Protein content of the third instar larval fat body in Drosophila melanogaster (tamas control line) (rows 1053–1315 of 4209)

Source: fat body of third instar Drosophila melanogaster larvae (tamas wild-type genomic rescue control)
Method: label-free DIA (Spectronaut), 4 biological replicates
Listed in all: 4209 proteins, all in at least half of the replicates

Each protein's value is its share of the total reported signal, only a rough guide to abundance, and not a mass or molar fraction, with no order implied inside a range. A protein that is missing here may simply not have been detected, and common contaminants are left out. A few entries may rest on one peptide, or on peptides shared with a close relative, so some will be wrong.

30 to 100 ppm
Gene	Accession	Protein
Acsx1R	Q9VDU3	Acyl-CoA synthetase X1 R
Act57B	P53501	Actin-57B
alpha-Est5	A0A0B4K6V8	Alpha-Esterase-5, isoform B
Amph	A0A0B4KEW6	Endophilin-A
anon-WO0118547.398	Q9V9U3	LD45254p
Anp32a	Q9V895	Acidic leucine-rich nuclear phosphoprotein 32 family member A
AnxB10	P22465	Annexin B10
AOX1	Q9VF53	Aldehyde oxidase 1
AP-1-2beta	Q24253	AP complex subunit beta
AP-2mu	O62530	Adaptor protein complex 2, mu subunit, isoform A
Aprt	P12426	Adenine phosphoribosyltransferase
Arf4	P40945	ADP ribosylation factor 4
ArfGAP1	M9PFF1	ADP-ribosylation factor GTPase activating protein 1, isoform B
ArfGAP3	A8JNX0	ADP-ribosylation factor GTPase activating protein 3, isoform H
Arl8	Q9VHV5	ADP-ribosylation factor-like protein 8
Arlr	Q9VZ49	Endoribonuclease Arlr
Arp1	P45889	Actin-related protein 1
Arpc1	O97182	Actin-related protein 2/3 complex subunit
AsnS	Q7KTW9	Asparagine synthetase [glutamine-hydrolyzing]
asrij	Q9W1X9	OCIA domain-containing protein 1
Atg18a	M9PEY7	WD repeat domain phosphoinositide-interacting protein 2
AttA/AttB	P45884	Attacin-A
bbc	A0A0B4K7Y4	Bb in a boxcar, isoform C
BcDNA:RE36920	Q9VK90	Heat shock factor-binding protein 1
BcDNA:RE63412	M9PG40	E2 ubiquitin-conjugating enzyme
beta-PheRS	Q9VCA5	Phenylalanine--tRNA ligase beta subunit
betaCOP	P45437	Coatomer subunit beta
betaTub85D	P61857	Tubulin beta-2 chain
BNIP3	Q8IPU7	BNIP3, isoform C
Brr2	Q9VUV9	U5 small nuclear ribonucleoprotein 200 kDa helicase
Bulli	Q9VRX1	Regulator of MON1-CCZ1 complex
Cand1	Q9VKY2	Cullin-associated NEDD8-dissociated protein 1
Capr	Q9I7D3	Caprin homolog
cass	Q9V431	Apoptosis inhibitor 5 homolog
cathD	Q7K485	Cathepsin D
Cbs	Q9VRD9	Cystathionine beta-synthase
CCG31673	Q9VII9	Glyoxylate reductase/hydroxypyruvate reductase
Cdc37	Q24276	Hsp90 co-chaperone Cdc37
CG10616	Q9VTX8	Protein odr-4 homolog
CG2200	Q9VYH3	Probable alpha-aspartyl dipeptidase
CG2640	Q9VI66	GH28833p
CG30291	Q95SK3	CDK5RAP3 protein homolog
CG3107	Q9V9E3	Presequence protease, mitochondrial
CG3792	Q9VMW8	Mannose-P-dolichol utilization defect 1 protein homolog
CG5340	Q86B83	LD12611p
CG6183	Q7JWE2	GH09427p
CG7096	Q8MSJ6	GH08336p
CG8745	Q9VU95	Alanine--glyoxylate aminotransferase 2-like
CG9231	Q9VW12	UPF0389 protein CG9231
Cisd	Q9VAM6	CDGSH iron-sulfur domain protein
CkIIbeta	M9NGA3	Casein kinase II beta subunit, isoform J
Coprox	Q9V3D2	Oxygen-dependent coproporphyrinogen-III oxidase
CSN5	Q9XZ58	COP9 signalosome complex subunit 5
CT10168	Q9VR44	GH05102p
Cyp12e1	Q9VGZ0	Probable cytochrome P450 12e1, mitochondrial
Cyp6d5	Q9VFP1	Probable cytochrome P450 6d5
DCTN2-p50	Q7K2D2	Dynactin subunit 2
Ddrgk1	Q9VDD1	DDRGK domain-containing protein 1
Decay	Q9VET9	AT03047p
Dmel\CG10621	Q9VJ32	FI01821p
Dmel\CG11474	Q9W299	Sugar phosphate phosphatase
Dmel\CG12279	Q9VG33	Sulfurtransferase
Dmel\CG12643	Q9W2W8	Uncharacterized protein
Dmel\CG12926	A1Z7X8	FI02944p
Dmel\CG13220	Q6NP72	GEO09659p1
Dmel\CG13654	A0A0B4LIM4	Uncharacterized protein, isoform B
Dmel\CG13962	Q9VIR7	Uncharacterized protein, isoform A
Dmel\CG1416	Q9V9Q4	LD43819p
Dmel\CG1440	Q9W3F6	Bleomycin hydrolase
Dmel\CG14787	Q9W591	EG:BACN32G11.4 protein
Dmel\CG16898	A1ZBR1	FI06026p
Dmel\CG1703	Q9VYW4	ATP-binding cassette sub-family F member 1
Dmel\CG17124	Q9VKQ5	GEO07393p1
Dmel\CG17271	Q9VDI5	Uncharacterized protein, isoform A
Dmel\CG2004	Q9W3C3	LD10016p
Dmel\CG31974	M9PDQ9	Uncharacterized protein, isoform D
Dmel\CG33926	Q9VSZ0	Uncharacterized protein, isoform A
Dmel\CG3662	Q9VPT9	Integral membrane protein 2
Dmel\CG3663	Q9W127	Isochorismatase domain-containing protein 1
Dmel\CG4115	Q9VGA3	LD12305p
Dmel\CG4390	Q9VDP9	S-formylglutathione hydrolase
Dmel\CG5080	Q7K3E2	LD34147p
Dmel\CG5515	Q9VCB9	FI08802p
Dmel\CG5554	A0A0B4LHC9	Thioredoxin-related transmembrane protein 1
Dmel\CG6230	Q9VKJ6	FI03653p
Dmel\CG6984	Q7K1C3	Enoyl-CoA hydratase domain-containing protein 3, mitochondrial
Dmel\CG7900	Q9VHV9	Amidase domain-containing protein
Dmel\CG8199	Q9VHB8	2-oxoisovalerate dehydrogenase subunit alpha
Dmel\CG8839	Q7K2E1	LD05247p
Dmel\CG8963	A0A0B4K891	Poly(A) binding protein interacting protein 1, isoform E
Dmel\CG9281	Q9VXR5	ATP-binding cassette sub-family F member 2
drk	Q08012	Growth factor receptor-bound protein 2
Dsor1	Q24324	Dual specificity mitogen-activated protein kinase kinase dSOR1
eIF2Balpha	Q9VAD4	eIF-2B GDP-GTP exchange factor subunit alpha
eIF3b	Q0E940	Eukaryotic translation initiation factor 3 subunit B
eIF3k	Q9W2D9	Eukaryotic translation initiation factor 3 subunit K
eIF5	Q9VXK6	Eukaryotic translation initiation factor 5
Elp6	Q9VFW4	Elongator complex protein 6
EMC3	Q9VKR0	ER membrane protein complex subunit 3
endos	Q9VUB8	Endosulfine, isoform A
Fatp3	Q8SXR7	Fatty acid transport protein 3, isoform A
fbl	Q9VPG5	Fumble, isoform B
flr	Q9VU68	Actin-interacting protein 1
Fmo-2	Q7K3U4	Flavin-containing monooxygenase
for	Q03043	cGMP-dependent protein kinase, isozyme 2 forms cD4/T1/T3A/T3B
fz2	Q9VVX3	Frizzled-2
Gar1	Q7KVQ0	H/ACA ribonucleoprotein complex subunit 1
Gclm	Q9VCW6	GCS light chain
GCS2alpha	Q7KMM4	Glucosidase II subunit alpha
Gs2	P20478	Glutamine synthetase 2 cytoplasmic
GstD10	Q9VGA1	Glutathione S transferase D10, isoform A
GstD2	Q9VG98	Glutathione S-transferase D2
GstD6	Q9VG94	Glutathione S-transferase D6
GstE1	Q7KK90	GH14654p
GstE11	Q7JVZ8	Glutathione S transferase E11, isoform A
GstE13	Q7JVI6	Glutathione S transferase E13, isoform A
HisRS	Q8IQX8	Histidine--tRNA ligase
HnRNP-K	A1ZBW0	Heterogeneous nuclear ribonucleoprotein K, isoform C
hpo	Q8T0S6	Serine/threonine-protein kinase hippo
Hrb98DE	P07909	Heterogeneous nuclear ribonucleoprotein A1
Hsp26	P02517	Heat shock protein 26
hts	Q02645	Protein hu-li tai shao
Idgf3	Q8MLZ7	Chitinase-like protein Idgf3
if	P12080	Integrin alpha-PS2
Inx2	Q9V427	Innexin inx2
JhI-26	Q7K0P0	Juvenile hormone-inducible protein 26
Kyat	Q8SXC2	FI04487p
l(1)G0289	Q9W2V9	LD40707p
Lamp1	Q9V9S0	Lysosome-associated membrane glycoprotein 5
Lamtor5	O96824	Late endosomal/lysosomal adaptor and MAPK and MTOR activator 5
LanB1	P11046	Laminin subunit beta-1
Lcp2	P07187	Larval cuticle protein 2
lqf	A8JNM3	Liquid facets, isoform F
lva	Q8MSS1	Protein lava lamp
Map205	P23226	205 kDa microtubule-associated protein
Mccc2	Q9V9A7	Probable methylcrotonoyl-CoA carboxylase beta chain, mitochondrial
mcw	Q8T9G7	SD01558p
Mecr	Q9V6U9	Enoyl-[acyl-carrier-protein] reductase, mitochondrial
meep	Q8SXQ8	Meep
Mgrn1	Q9VY98	RING-type E3 ubiquitin transferase
Mhc	P05661	Myosin heavy chain, muscle
Mic26-27	Q9VEY5	MICOS complex subunit
Mpc1	Q7KSC4	Mitochondrial pyruvate carrier 1
MRP	Q7KTC1	Multidrug-Resistance like protein 1, isoform K
Mrp4	Q9VGM1	Multidrug resistance protein 4
mRpL46	Q9W086	39S ribosomal protein L46, mitochondrial
Naxd	Q9VVW8	ATP-dependent (S)-NAD(P)H-hydrate dehydratase
Naxe	Q9W2Y3	NAD(P)H-hydrate epimerase
ND-15	Q7K1C0	Complex I-15 kDa
ND-20	Q9VXK7	Probable NADH dehydrogenase [ubiquinone] iron-sulfur protein 7, mitochondrial
ND-B14	Q7JZK1	Complex I-B14
ND-B14.7	Q7JYH3	Complex I-B14.7
ND-B15	Q6IDF5	Complex I-B15
ND-MWFE	A8DYC4	Complex I-MWFE
Nfs1	Q9VKD3	Cysteine desulfurase, mitochondrial
NHP2	Q9V3U2	H/ACA ribonucleoprotein complex subunit 2
Nmda1	Q7JR91	GH12715p
Nmt	O61613	Glycylpeptide N-tetradecanoyltransferase
Nop56	Q95WY3	Nucleolar protein 56
Nop60B	O44081	H/ACA ribonucleoprotein complex subunit 4
NP15.6	Q9V3L7	Complex I-ESSS
Npl4	Q9VBP9	Nuclear protein localization protein 4 homolog
Nrg	P20241	Neuroglian
Nsf2	P54351	Vesicle-fusing ATPase 2
Nulp1	M9PBV6	Nuclear localized protein 1, isoform B
Nup50	Q7K0D8	Nuclear pore complex protein Nup50
Nup93-1	Q9XZ06	Nuclear pore complex protein Nup93-1
P58IPK	Q9VHA8	LD25575p
PAPLA1	Q9VLS7	LD21067p
Papss	Q7KUT8	3'-phosphoadenosine-5'-phosphosulfate synthase
Pbgs	Q9VTV9	Delta-aminolevulinic acid dehydratase
Pdcd4	Q9VY91	Programmed cell death protein 4
pelo	P48612	Protein pelota
peng	O61345	Protein penguin
Pep	P41073	Zinc finger protein on ecdysone puffs
Pfdn5	Q9VCZ8	Probable prefoldin subunit 5
Pfdn6	Q9VW56	Probable prefoldin subunit 6
Phm	O01404	Peptidylglycine alpha-hydroxylating monooxygenase
Plap	Q9VPY2	Phospholipase A2 activator protein, isoform A
PMCA	Q59DP9	Calcium-transporting ATPase
Polr1B	P20028	DNA-directed RNA polymerase I subunit RPA2
pont	Q9VH07	RuvB-like helicase 1
Pp2B-14D	Q27889	Serine/threonine-protein phosphatase 2B catalytic subunit 2
Prosbeta1	A0AQH0	Proteasome subunit beta
Prx6005	Q9VQI7	Peroxiredoxin 6005
Q9VKZ7_DROME	Q9VKZ7	Nicalin
QIL1	Q9VVH3	MICOS complex subunit MIC13 homolog QIL1
R5_3R:17143989..17145881	A0A0B4LHH8	Argus, isoform C
Rab6	O18334	Ras-related protein Rab6
Rala	Q962I2	small monomeric GTPase
RanGAP	Q9VIW3	Ran GTPase-activating protein
Rassf	Q9VCQ7	LD40758p
Rbcn-3B	Q9W543	Rabconnectin-3B, isoform A
Ref1	Q9V3E7	LD24793p
REG	Q9V3P3	LD45860p
rhea	M9PEJ8	Rhea, isoform H
Rheb	Q9VND8	GTP-binding protein Rheb homolog
ringer	Q9VV43	Tubulin polymerization-promoting protein homolog
Rpe	Q95RV5	Ribulose-phosphate 3-epimerase
RpL37A	Q9VMU4	Large ribosomal subunit protein eL43
Rpn8	P26270	26S proteasome non-ATPase regulatory subunit 7
SamDC	P91931	S-adenosylmethionine decarboxylase proenzyme
Sat	Q8MRT7	SD26038p
Sccpdh1	Q9VN86	AT14148p
schlank	Q9W423	LD18904p
Sec13	Q9V3J4	Protein SEC13 homolog
Sec31	A1Z7J7	Secretory 31, isoform A
Sep15	Q9VVJ7	CG7484 protein
sgll	Q7KSW3	Pyridoxal 5'-phosphate synthase
Sgs5	P07701	Salivary glue protein Sgs-5
Sgs8	P02842	Salivary glue protein Sgs-8
Sirup	Q9VLU6	Succinate dehydrogenase assembly factor 4, mitochondrial
SkpA	O77430	GEO01111p1
Slh	Q24179	Protein sly1 homolog
SmE	Q9VLV5	Probable small nuclear ribonucleoprotein E
SNRPG	Q9VXE0	Probable small nuclear ribonucleoprotein G
Snx1	Q9VQQ6	FI18122p1
Spase22-23	Q9VCA9	Signal peptidase complex subunit 3
Spn42Da	Q7K8Y3	IP16419p
Spn42Dc	A1Z6R4	Serpin 42Dc, isoform A
Spn43Ab	A1Z6V5	FI01422p
Spn55B	Q7JV69	SD11922p
Srlp	Q9VG69	LP03547p
Srp14	Q9VDL0	Signal recognition particle 14 kDa protein
Stat92E	Q24151	Signal transducer and transcription activator
Strn-Mlck	A0A0B4JD82	Stretchin-Mlck, isoform T
Stt3B	Q9XZ53	Dolichyl-diphosphooligosaccharide--protein glycotransferase
Syt14	A0A0B4KF61	Synaptotagmin 14, isoform D
TFAM	Q86BR8	Mitochondrial transcription factor A, isoform B
Tim8	Q9Y1A3	Mitochondrial import inner membrane translocase subunit Tim8
Tim9a	Q9VYD7	Mitochondrial import inner membrane translocase subunit Tim9
Tom20	Q95RF6	LD34461p
Tom6	Q6IGW6	GEO13367p1
Torsin	O77277	Torsin-like protein
Tsf1	Q9VWV6	Transferrin
Tsp42Ee	Q7KJ73	Tetraspanin
Tsp42Ek	A1Z6U3	IP01824p
Ubc10	Q7K738	Ubiquitin-conjugating enzyme E2-18 kDa
Ubc7	Q9VXE8	Ubiquitin-conjugating enzyme E2 G2
UbcE2H	Q7JW03	Ubiquitin-conjugating enzyme E2 H
Ubqn	Q9VWD9	Ubiquilin-like protein
Uev1A	Q9VRL1	GEO06356p1
Ufd1	Q9VTF9	Ubiquitin fusion degradation protein 1 homolog
Ufl1	Q9VI55	E3 UFM1-protein ligase 1 homolog
Ufsp2	Q9VUR0	Probable Ufm1-specific protease 2
Ugt317A1	Q9W228	RE07815p
Unc-115a	A0A0B4LGY1	Uncoordinated 115a, isoform G
UQCR-11	A8Y535	Cytochrome b-c1 complex subunit 6
Uro	P16163	Uricase
Urod	Q9V595	Uroporphyrinogen decarboxylase
Vago	Q9VZ35	Protein Vago
veil	Q7K0L5	5'-nucleotidase
Vha100-1	Q9XZ10	V-type proton ATPase subunit a
VhaAC39-1	Q9W4P5	V-type proton ATPase subunit d 1
vig2	Q960D3	SD06613p
vir-1	Q8SXD5	GH02216p
vnc	Q9VT75	N-terminal amino-acid N(alpha)-acetyltransferase NatA
Vps35	Q7KVL7	Vacuolar protein sorting-associated protein 35
Wdfy2	Q9VKW1	LD41958p
wrd	A0A0B4KHB9	Serine/threonine protein phosphatase 2A regulatory subunit
yps	Q95RE4	LD37574p
yuri	Q9V435	Yuri gagarin, isoform B
zetaCOP	Q8IQP2	Coatomer subunit zeta